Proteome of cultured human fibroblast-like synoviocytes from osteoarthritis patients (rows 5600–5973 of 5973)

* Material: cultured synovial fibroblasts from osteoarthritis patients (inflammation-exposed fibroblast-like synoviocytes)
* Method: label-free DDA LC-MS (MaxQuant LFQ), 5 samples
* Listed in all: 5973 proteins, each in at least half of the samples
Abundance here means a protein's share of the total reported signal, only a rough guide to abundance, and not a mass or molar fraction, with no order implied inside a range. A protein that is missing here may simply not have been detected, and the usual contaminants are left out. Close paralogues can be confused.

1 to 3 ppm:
* ADCY3
* AHDC1
* ALDH1A2
* ANKH
* AP4M1
* AP5B1
* ARHGAP31
* ATP6V0A2
* BLTP2
* BSDC1
* C1orf52
* C4A/C4B
* CASKIN2
* CCDC134
* CCDC97
* CCNL1
* CD200
* CDC42SE2
* CDKAL1
* CGGBP1
* CHM
* CHPF2
* CMTM6
* CNIH1
* CNOT6L
* CRIPT
* CSNK1E
* CTDSPL2
* CTH
* CTNNBIP1
* CYBC1
* CYP4V2
* DCAF13
* DCAF6
* DCK
* DDX39A
* DDX49
* DIS3L2
* DPT
* DYNC1I1
* EFNA5
* EPM2A
* FAT4
* FBN2
* FES
* FGFR1OP2
* FMN2
* FMNL1
* FRG1
* GALNT16
* GASK1B
* GEMIN6
* GRAMD4
* GTF2H5
* GTF3C2
* HACD4
* HDAC5
* HECA
* HPF1
* INTS11
* IRF2BP1
* IRS1
* ITFG2
* KDM3B
* LHFPL2
* LRCH1
* LRP12
* LRRC1
* LYN
* LYSMD2
* MCL1
* MCM4
* MED25
* MEGF9
* MFAP5
* MKLN1
* MORC2
* MRGBP
* MRPL30
* MRPL35
* MTG1
* NACC1
* NECTIN3
* NEO1
* NGEF
* NID2
* NOL11
* NSA2
* NSRP1
* OAS3
* PAMR1
* PCLO
* PDCD2
* PDLIM3
* PDSS2
* PLAU
* PLIN2
* POLA2
* POM121
* PRPH
* PRRX2
* PTPN21
* RFLNB
* RNF121
* RPUSD4
* RSBN1L
* RTF2
* RTKN
* S100A3
* SERPINB7
* SFT2D3
* SGF29
* SH3BP5
* SHKBP1
* SLC2A10
* SLC38A9
* SLC49A4
* SLC7A1
* SMG7
* SNIP1
* SPHK2
* STX10
* TAF6
* TAF9
* TANC1
* TASOR
* TATDN3
* TFDP1
* TFPT
* TIMM23/TIMM23B
* TM2D3
* TMEM259
* TMEM59
* TMEM94
* TMEM97
* TNIP1
* TPST2
* TRABD
* TUT1
* UBXN2A
* UCKL1
* UMAD1
* UPP1
* USF1
* USP32
* USP9Y
* UTP6
* VMA12
* WDR54
* YPEL5
* YTHDC1
* YTHDF1
* ZDHHC17
* ZNF503/ZNF703
* ZNF706
* ZNF787

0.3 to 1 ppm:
* ABCB8
* ADAMTS2
* ADAMTSL4
* AFF4
* AGTPBP1
* ANAPC2
* ANKRD16
* ANKS1A
* ANKZF1
* APOBEC3G/APOBEC3F
* APTX
* ARMCX6
* ASPN
* ATAT1
* ATF2
* ATF6B
* ATF7IP
* AXL
* B4GALT7
* BACH1
* BBC3
* BET1L
* BIRC2
* BMP1/TLL2
* BRD2
* BTBD2
* C2CD2
* C3orf38
* CCDC92
* CCND2
* CDH6
* CERS6
* CFH
* CHMP1B
* CIT
* CMKLR1
* CNTN1
* CNTROB
* COL18A1
* COMTD1
* CPZ
* CYB5D2
* DCAF11
* DDX28
* DENND3
* DHX40
* DHX57
* DNAAF10
* DNAJB14
* DNASE1L1
* DOCK10
* DUS3L
* DVL1
* EBP
* EDRF1
* EEF1AKMT2
* EIF4E3
* ELF2
* ELP5
* ELP6
* EPHB2
* ERO1B
* ETV6
* FASTKD3
* FGF1
* GEMIN7
* GLCCI1
* GNA12
* GNB1L
* GNL2
* GPC1
* GPC4
* GPT2
* GREM1
* GXYLT2
* HCLS1
* HMGN1
* HMGN4
* IFRD1
* IFRD2
* INTS10
* ITGA6
* KAT7
* KCTD3
* KDELR2
* KDM1B
* KDM2A
* KDM5B
* KMT2A
* KTI12
* LDLR
* LEP
* LRMDA
* LRRC14
* LRRC32
* LRRC58
* LRWD1
* MAGI2
* MAN1C1
* MARS2
* MCM3
* MCM5
* MCM6
* MED19
* MED28
* MED30
* MED9
* METTL16
* MIEF1
* MINDY4
* MPP2
* MTMR3
* MYEF2
* NAA40
* NCAM1
* NCAPG
* NCOA4
* NDEL1
* NFAT5
* NLRP10
* NOL10
* OAS2
* OLFML2A
* PALS1
* PANX1
* PARD3
* PARP12
* PARVB
* PDK2
* PDZD11
* PEDS1
* PEX13
* PEX16
* PHF14
* PJA2
* PLD1
* PLXNC1
* PNMA8B
* POGZ
* POLE4
* POLR3A
* POLR3F
* PRC1
* PRPF18
* PRPF39
* PSME4
* PSMG4
* PYROXD1
* QSOX1
* RAB28
* RBM5
* RHOJ
* RIOX1
* RIOX2
* RNF169
* ROBO1
* RPP25L
* RRAD
* SBNO1
* SCYL3
* SEC23B
* SERF2
* SERPINB2
* SESN3
* SGMS1
* SHARPIN
* SLC25A40
* SLC25A46
* SLIT2
* SLU7
* SMOC1
* SNX24
* SSNA1
* TANC2
* TAOK2
* TARS3
* TLCD1
* TMEM26
* TMEM35A
* TOR4A
* TUT7
* UBE2E1
* ULBP2/RAET1G/RAET1L
* UNG
* USP33
* USP46
* VPS13D
* WIZ
* ZBED1
* ZDHHC13
* ZFC3H1
* ZFP36
* ZNF593
* ZNF830

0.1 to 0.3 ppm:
* ABHD6
* ATG13
* BTN3A1
* CDK1
* CMSS1
* DOLK
* ERCC6L
* GNA14
* KIF16B
* LYRM1
* MX1
* NCAPD2
* NCBP2AS2
* PDGFD
* PEAR1
* PLPP6
* SMC2
* SMC4
* TARBP1
* TYMS

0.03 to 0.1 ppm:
* COL5A3
* GLI2
* MCM7

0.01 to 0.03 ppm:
* TPRN